# H1-4 H1.4 linker histone, cluster member, Equus caballus

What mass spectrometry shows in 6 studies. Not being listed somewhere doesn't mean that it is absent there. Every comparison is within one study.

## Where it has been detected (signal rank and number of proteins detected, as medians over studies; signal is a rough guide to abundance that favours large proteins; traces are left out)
- blood serum [no. 41 of 110 (1 study)]
- synovial fluid [no. 160 of 670 (1 study)]
- dental pulp [no. 200 of 880 (1 study)]
- yolk sac fluid [no. 180 of 660 (1 study)]

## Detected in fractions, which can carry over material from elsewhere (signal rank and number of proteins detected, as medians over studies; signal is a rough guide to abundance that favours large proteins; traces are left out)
- superficial digital flexor tendon, fascicles [no. 45 of 230 (1 study)]
- superficial digital flexor tendon, interfascicular matrix [no. 68 of 370 (1 study)]
- co-culture, culture medium [no. 160 of 600 (1 study)]